**Mevalonate kinase (Mvk), Mesocricetus auratus**

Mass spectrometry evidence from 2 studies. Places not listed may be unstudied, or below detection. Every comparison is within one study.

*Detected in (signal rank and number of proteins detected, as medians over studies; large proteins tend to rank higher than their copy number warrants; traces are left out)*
- inferior colliculus [#2700 of 5000 (1 study)]
- BHK-21 cells [#3900 of 7000 (1 study)]

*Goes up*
- 4 °C cold exposure vs 37 °C [hamster BHK-21 fibroblast cells]: 1.4× (n=4)